Homo sapiens STEAP1B – STEAP family member 1B

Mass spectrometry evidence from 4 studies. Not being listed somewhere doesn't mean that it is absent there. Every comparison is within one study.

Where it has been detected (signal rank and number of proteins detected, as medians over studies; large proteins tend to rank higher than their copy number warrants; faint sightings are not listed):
K029A cells; rank 2900 of 6600 (1 study)
mesenchymal stem cells; rank 4000 of 6800 (1 study)

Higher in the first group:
transformed M1B26 cells vs MCF10A cells [FACS-sorted green-labelled human M1B26 cells (transformed MCF10A derivative) vs FACS-sorted red-labelled human MCF10A breast epithelial cells]: quantified only in M1B26 alone (n=5)

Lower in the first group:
MERS-CoV infection (24 h) vs mock [human Huh7 hepatoma cells]: 1.5x (n=3)